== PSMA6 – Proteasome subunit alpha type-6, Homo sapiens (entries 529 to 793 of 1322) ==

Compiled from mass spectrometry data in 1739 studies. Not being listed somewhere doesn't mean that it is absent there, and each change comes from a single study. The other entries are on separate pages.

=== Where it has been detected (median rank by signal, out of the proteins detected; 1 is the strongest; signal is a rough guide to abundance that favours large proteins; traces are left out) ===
• vertebra [#610 of 5700 (1 study)]
• RS4;11 cells [#620 of 5800 (1 study)]
• SK-OV-3 cells [#470 of 3400 (6 studies, 200 to 530)]
• SNU-475 cells [#260 of 1000 (1 study)]
• fibroblasts [#610 of 5700 (6 studies, 240 to 1400)]
• cortical neurons [#380 of 2200 (1 study)]
• trophectoderm stem cells [#440 of 3000 (1 study)]
• LNCaP-abl cells [#350 of 1900 (1 study)]
• cardiac organoids [#590 of 5200 (2 studies, 500 to 680)]
• HGEK-16 gingival keratinocytes (Homo sapiens with Aggregatibacter actinomycetemcomitans) [#470 of 3300 (1 study)]
• Caki-1 cells [#380 of 2200 (3 studies, 280 to 470)]
• liver [#560 of 4700 (21 studies, middle half 500 to 660)]
• NCI-H23 cells [#600 of 5400 (2 studies, 270 to 940)]
• HCA2 fibroblasts [#360 of 2000 (1 study)]
• granulosa cells [#520 of 4000 (4 studies, 380 to 550)]
• hESC-derived organoids [#690 of 7200 (1 study)]
• prostate tumor xenograft [#320 of 1500 (1 study)]
• synovial membrane [#680 of 7000 (1 study)]
• bronchial epithelial cells (Homo sapiens with Severe acute respiratory syndrome coronavirus 2) [#600 of 5400 (1 study)]
• cerebellar cortex [#230 of 790 (1 study)]
• CuFi-5 cells [#500 of 3700 (1 study)]
• pheochromocytoma cells [#500 of 3600 (1 study)]
• cardiac fibroblasts [#470 of 3200 (2 studies, 400 to 530)]
• SCaBER cells [#610 of 5400 (1 study)]
• endometrial organoids [#270 of 1100 (1 study)]
• NCI-H292 cells [#370 of 2000 (1 study)]
• cultured adipocytes [#640 of 6000 (1 study)]
• mural thrombus [#350 of 1700 (1 study)]
• thoracic aorta [#690 of 6800 (1 study)]
• gingival crevicular fluid [#250 of 880 (1 study)]
• embryo [#290 of 1200 (1 study)]
• placenta [#330 of 1600 (3 studies, 330 to 370)]
• UM-UC-3 cells [#540 of 4100 (2 studies, 430 to 640)]
• SeAx cells [#490 of 3500 (1 study)]
• blood [#260 of 950 (3 studies, 210 to 360)]
• NCI-H1568 cells [#710 of 7200 (1 study)]
• astrocytes (Homo sapiens with Severe acute respiratory syndrome coronavirus 2) [#630 of 5600 (1 study)]
• CD34+ bone marrow cells [#540 of 4100 (1 study)]
• T-ALL cells [#580 of 4800 (2 studies, 560 to 600)]
• monocyte-derived dendritic cells [#390 of 2100 (1 study)]
• HEK293T cells (Homo sapiens with Human immunodeficiency virus 1) [#250 of 890 (1 study)]
• giant cell tumor of bone cells [#710 of 7000 (1 study)]
• cancer cell lines [#700 of 6900 (2 studies, 360 to 1000)]
• colon goblet cells [#690 of 6800 (1 study)]
• ME-1 cells [#640 of 5800 (1 study)]
• myotubes [#420 of 2500 (3 studies, 270 to 540)]
• SK-N-BE(2) cells (Homo sapiens with Human alphaherpesvirus 3) [#630 of 5600 (1 study)]
• SET-2 cells [#650 of 5900 (1 study)]
• MCF10A cells [#500 of 3400 (11 studies, middle half 390 to 590)]
• glioblastoma [#500 of 3400 (8 studies, middle half 360 to 610)]
• Kasumi-1 cells [#570 of 4500 (3 studies, 190 to 620)]
• RD cells (Homo sapiens with Enterovirus A71) [#440 of 2600 (1 study)]
• SF188 cells [#450 of 2800 (1 study)]
• astrocytes (Homo sapiens with Human immunodeficiency virus 1 with Severe acute respiratory syndrome coronavirus 2) [#640 of 5600 (1 study)]
• bronchial epithelial cells (Homo sapiens with Severe acute respiratory syndrome-related coronavirus) [#630 of 5400 (1 study)]
• adrenal gland [#680 of 6300 (3 studies, 630 to 680)]
• PLB-985 cells [#660 of 5900 (1 study)]
• coronary artery smooth muscle cells [#520 of 3600 (2 studies, 450 to 590)]
• skin mast cells [#460 of 2900 (1 study)]
• breast tumor [#490 of 3200 (9 studies, middle half 450 to 820)]
• skeletal muscle organoids [#260 of 920 (1 study)]
• lateral ganglionic eminence [#240 of 770 (1 study)]
• iPSC-derived neural cells [#790 of 8300 (1 study)]
• triple-negative breast cancer cells [#410 of 2300 (1 study)]
• maternal-fetal contact region [#300 of 1200 (1 study)]
• RERF-LC-KJ cells [#500 of 3300 (1 study)]
• nasal secretions [#330 of 1400 (1 study)]
• myospheres [#430 of 2500 (1 study)]
• skin-derived mast cells [#560 of 4100 (1 study)]
• SK-N-SH cells (Homo sapiens with West Nile virus) [#500 of 3200 (1 study)]
• Hs68 cells [#300 of 1200 (1 study)]
• GP2d cells [#690 of 6200 (1 study)]
• lung tumor [#610 of 4700 (5 studies, 450 to 830)]
• testicular peritubular cells [#450 of 2600 (2 studies, 410 to 480)]
• SK-N-SH cells (Homo sapiens with Japanese encephalitis virus) [#500 of 3200 (1 study)]
• Huh7 cells (Homo sapiens with Zika virus) [#380 of 1800 (1 study)]
• C-33 A cells [#330 of 1400 (1 study)]
• medial ganglionic eminence [#240 of 760 (1 study)]
• HFFF2 cells [#730 of 6700 (1 study)]
• iPS cells [#520 of 3400 (5 studies, 160 to 650)]
• HepAD38 cells [#590 of 4400 (1 study)]
• DKFZ-BT66 cells [#680 of 5700 (1 study)]
• foreskin fibroblasts [#490 of 3000 (3 studies, 310 to 790)]
• bone marrow plasma cells [#630 of 4900 (2 studies, 610 to 650)]
• thyroid gland [#570 of 4000 (3 studies, 210 to 760)]
• MCF7-TR cells [#320 of 1300 (1 study)]
• NCM460 cells [#330 of 1300 (1 study)]
• intestinal epithelial cell monolayers [#670 of 5500 (1 study)]
• KBM-7 cells [#790 of 7500 (1 study)]
• podocytes [#470 of 2700 (2 studies, 430 to 500)]
• RMG-1 cells [#460 of 2500 (1 study)]
• iPSC-derived cardioids [#610 of 4600 (1 study)]
• SCC13 cells [#600 of 4400 (1 study)]
• lens [#270 of 880 (2 studies, 230 to 310)]
• pancreatic ductal adenocarcinoma cells [#350 of 1400 (1 study)]
• endometrial stromal cells [#320 of 1300 (1 study)]
• placenta barrier model [#770 of 7000 (1 study)]
• macrophages [#550 of 3600 (2 studies, 350 to 760)]
• 3D intestinal model (Homo sapiens with Entamoeba histolytica) [#320 of 1200 (1 study)]
• SK-N-SH cells [#530 of 3300 (1 study)]
• WI-38 cells [#470 of 2500 (1 study)]
• right atrial appendage [#580 of 3900 (1 study)]
• HGEK-16 gingival keratinocytes [#520 of 3100 (1 study)]
• OE19 cells [#530 of 3200 (1 study)]
• testis [#580 of 3900 (2 studies, 360 to 810)]
• arterial media [#240 of 670 (1 study)]
• circulating osteoprogenitor cells [#500 of 2900 (1 study)]
• A549 cells (Homo sapiens with Human adenovirus C serotype 5) [#700 of 5600 (1 study)]
• SiHa cells [#360 of 1400 (1 study)]
• 92-1 cells [#510 of 2900 (1 study)]
• low-grade serous ovarian cancer cells [#550 of 3400 (1 study)]
• BeWo b30 cells [#600 of 4000 (1 study)]
• aortic valve [#590 of 3800 (1 study)]
• AML blasts [#720 of 5800 (2 studies, 570 to 870)]
• CD8+ CAR-T cells [#760 of 6400 (1 study)]
• RT-112 cells [#480 of 2600 (2 studies, 430 to 530)]
• iPSC-derived astrocytes [#790 of 6800 (4 studies, 250 to 1000)]
• THP-1 cells (Homo sapiens with Mycobacterium marinum) [#530 of 3100 (1 study)]
• naive pluripotent stem cells [#620 of 4300 (1 study)]
• epidermis [#410 of 1900 (5 studies, 200 to 650)]
• K029A cells [#780 of 6600 (1 study)]
• 786-O cells [#390 of 1600 (3 studies, 180 to 390)]
• platelets [#540 of 3100 (7 studies, 300 to 980)]
• colon [#640 of 4300 (9 studies, middle half 520 to 670)]
• carotid artery [#450 of 2200 (1 study)]
• PeTa cells [#590 of 3700 (1 study)]
• TEX cells [#800 of 6800 (1 study)]
• colorectal tumor [#620 of 4000 (5 studies, 380 to 820)]
• lung [#550 of 3200 (10 studies, middle half 490 to 720)]
• meninges [#510 of 2800 (2 studies)]
• tumor [#770 of 6200 (1 study)]
• skin epidermis [#150 of 240 (1 study)]
• vagina (microbial community with Homo sapiens) [#220 of 520 (1 study)]
• SW1710 cells [#490 of 2500 (1 study)]
• liver spheroids [#600 of 3700 (2 studies, 560 to 640)]
• medulloblastoma [#860 of 7700 (2 studies, 480 to 1200)]
• colon submucosa/wall [#540 of 3000 (1 study)]
• type 2 skeletal muscle fibers [#430 of 1900 (1 study)]
• HGEK-16 gingival keratinocytes (Homo sapiens with Aggregatibacter aphrophilus with Aggregatibacter actinomycetemcomitans) [#580 of 3300 (1 study)]
• HGEK-16 gingival keratinocytes (Homo sapiens with Aggregatibacter aphrophilus) [#580 of 3300 (1 study)]
• UPMM2 cells [#550 of 3000 (1 study)]
• LM2 cells [#860 of 7400 (1 study)]
• Mast97 cells [#940 of 8700 (1 study)]
• substantia nigra [#700 of 4800 (3 studies, 560 to 940)]
• type 1 skeletal muscle fibers [#440 of 1900 (1 study)]
• ERα-CALUX cells [#700 of 4700 (1 study)]
• HD-MB03 cells [#670 of 4300 (2 studies, 660 to 670)]
• neutrophils [#550 of 2900 (5 studies, 360 to 1600)]
• anus [#520 of 2600 (1 study)]
• kidney cortex [#570 of 3100 (3 studies, 280 to 760)]
• sputum [#380 of 1400 (4 studies, 300 to 950)]
• bile [#460 of 2000 (2 studies, 320 to 600)]
• adipose-derived stem cells [#570 of 3100 (1 study)]
• Expi293F cells [#600 of 3400 (1 study)]
• pancreatic stroma [#460 of 2000 (1 study)]
• dermis [#490 of 2300 (3 studies, 250 to 800)]
• SK-BR-3 cells [#770 of 5600 (3 studies, 600 to 1400)]
• skeletal muscle fibers [#480 of 2200 (7 studies, 340 to 610)]
• hippocampal graft (Homo sapiens with Mus musculus) [#910 of 7600 (1 study)]
• PEO1 cells [#830 of 6300 (1 study)]
• H460 cells [#730 of 4800 (2 studies, 620 to 830)]
• OV231 cells [#890 of 7200 (1 study)]
• menstrual blood-derived mesenchymal stem cells [#380 of 1300 (1 study)]
• pancreatic tumor stroma [#460 of 1900 (1 study)]
• amnion [#490 of 2100 (1 study)]
• SKM-1 cells [#820 of 6000 (1 study)]
• hepatocytes [#630 of 3500 (7 studies, 370 to 760)]
• kidney [#580 of 3000 (9 studies, middle half 510 to 770)]
• transplanted colon organoids [#730 of 4700 (1 study)]
• peripheral blood AML blasts [#800 of 5500 (1 study)]
• olfactory neuroepithelial cells [#580 of 2900 (1 study)]
• pelvis bone marrow [#790 of 5500 (1 study)]
• dermal interstitial fluid [#380 of 1300 (1 study)]
• WPMY-1 cells [#600 of 3100 (1 study)]
• ML-2 cells [#820 of 5800 (1 study)]
• lymph node [#480 of 2000 (1 study)]
• HepaRG cells [#510 of 2200 (3 studies, 440 to 530)]
• subcutaneous adipose tissue [#600 of 3100 (4 studies, 290 to 730)]
• HEL cells [#800 of 5500 (1 study)]
• colorectal adenoma [#780 of 5200 (2 studies, 760 to 810)]
• adipocytes [#670 of 3700 (2 studies, 540 to 790)]
• BPH1 cells [#430 of 1600 (1 study)]
• retina [#700 of 4100 (2 studies, 500 to 900)]
• olfactory bulb [#600 of 3000 (2 studies, 590 to 620)]
• sonicate fluid [#470 of 1900 (2 studies, 250 to 700)]
• dentate gyrus [#770 of 4900 (1 study)]
• thrombus [#460 of 1800 (2 studies, 230 to 690)]
• prostate [#550 of 2500 (3 studies, 550 to 980)]
• epiretinal membrane [#380 of 1200 (1 study)]
• VL-17A cells [#870 of 6100 (1 study)]
• MAST109 cells [#1000 of 8700 (1 study)]
• bronchoalveolar lavage fluid [#480 of 1800 (5 studies, 300 to 1900)]
• kidney tubulointerstitium [#920 of 6800 (1 study)]
• RCC4 cells [#890 of 6300 (1 study)]
• saliva (microbial community with Homo sapiens) [#370 of 1100 (1 study)]
• brown adipocytes [#620 of 3100 (1 study)]
• bone marrow stromal cells [#600 of 2800 (2 studies, 490 to 700)]
• differentiated neural progenitor cells [#860 of 5900 (1 study)]
• esophagus [#590 of 2800 (6 studies, 420 to 1300)]
• brainstem [#720 of 4000 (1 study)]
• SK-MEL-239 cells [#780 of 4700 (1 study)]
• glomerulus [#460 of 1600 (6 studies, 230 to 970)]
• acute myeloid leukemia cells [#740 of 4300 (1 study)]
• lung alveoli [#470 of 1700 (1 study)]
• left ventricle [#810 of 5000 (5 studies, 490 to 1600)]
• blood platelets [#500 of 1900 (3 studies, 480 to 2100)]
• nasal mucosa [#570 of 2400 (2 studies, 450 to 680)]
• EBC-1 cells [#810 of 5000 (2 studies, 580 to 1000)]
• epidermal keratinocytes [#630 of 2900 (3 studies, 250 to 1100)]
• heart [#610 of 2800 (5 studies, 430 to 900)]
• melanoma tumor [#600 of 2700 (1 study)]
• iris [#610 of 2800 (1 study)]
• tumor-associated macrophages [#800 of 4700 (2 studies, 590 to 1000)]
• Burkitt lymphoma tumor [#810 of 4900 (1 study)]
• iPSC-derived neural stem cells (Homo sapiens with Zika virus) [#450 of 1500 (1 study)]
• SEM cells [#1100 of 8100 (1 study)]
• hepatocyte spheroids [#660 of 3200 (3 studies, 390 to 700)]
• stem cell-derived islets [#800 of 4700 (1 study)]
• visceral adipose tissue [#560 of 2300 (3 studies, 280 to 730)]
• C3A cells [#690 of 3400 (1 study)]
• pancreas [#600 of 2600 (7 studies, 200 to 1100)]
• Huh7 cells (Homo sapiens with Dengue virus) [#500 of 1800 (1 study)]
• inner limiting membrane [#300 of 670 (1 study)]
• surgical drain fluid [#490 of 1700 (1 study)]
• colon mucosa [#720 of 3700 (4 studies, 500 to 960)]
• fibroblastic foci [#530 of 2000 (2 studies, 470 to 590)]
• RH36 cells [#780 of 4300 (1 study)]
• pancreatic cancer cell lines [#710 of 3500 (1 study)]
• OCI-Ly1 cells [#1100 of 7900 (1 study)]
• right ventricle myocardium [#620 of 2600 (1 study)]
• placental villi (Homo sapiens with Zika virus) [#680 of 3200 (1 study)]
• pleura [#900 of 5500 (1 study)]
• iPSC-derived cardiomyocytes [#820 of 4600 (8 studies, middle half 500 to 980)]
• KCNR cells [#1100 of 8700 (1 study)]
• MDA-MB-436 cells [#490 of 1600 (1 study)]
• drain fluid [#470 of 1500 (1 study)]
• air-liquid interface bronchial epithelial cultures (Homo sapiens with Rhinovirus C) [#540 of 1900 (1 study)]
• valve interstitial cells [#1100 of 7600 (1 study)]
• iPSC-derived neural stem cells (Homo sapiens with Dengue virus) [#470 of 1500 (1 study)]
• femoral artery [#740 of 3600 (1 study)]
• aortic smooth muscle cells [#890 of 5300 (1 study)]
• tonsil [#740 of 3600 (2 studies, 720 to 760)]
• cardiac microtissue [#710 of 3300 (1 study)]
• BT-549 cells [#950 of 5900 (4 studies, 570 to 1500)]
• UPMM3 cells [#700 of 3200 (1 study)]
• VM-Cub-1 cells [#610 of 2400 (1 study)]
• cortex-derived Silk-Ovarioids [#300 of 580 (1 study)]
• Huh7 cells (Homo sapiens with MERS coronavirus) [#1000 of 6900 (1 study)]
• wound fluid [#350 of 750 (1 study)]
• exocrine pancreas parenchyma [#630 of 2500 (1 study)]
• ACH-3P cells [#640 of 2600 (1 study)]
• HBLAK cells [#620 of 2400 (1 study)]
• B cells [#680 of 2900 (3 studies, 180 to 1100)]
• placental villi [#720 of 3200 (1 study)]
• skeletal muscle [#590 of 2100 (17 studies, middle half 460 to 670)]
• kidney stone [#260 of 400 (1 study)]
• HFE cells [#520 of 1700 (1 study)]
• oocytes [#560 of 1900 (1 study)]
• medulla-derived Silk-Ovarioids [#310 of 580 (1 study)]
• interventricular septum [#950 of 5400 (1 study)]
• gingival crevicular fluid (Homo sapiens with microbial community) [#640 of 2500 (1 study)]
• N/TERT-1 keratinocytes [#1100 of 6900 (1 study)]
• mature scar [#490 of 1400 (1 study)]
• urothelial cells (Homo sapiens with BK polyomavirus) [#1100 of 7500 (1 study)]
• cerebral cortex [#890 of 4600 (6 studies, 240 to 1200)]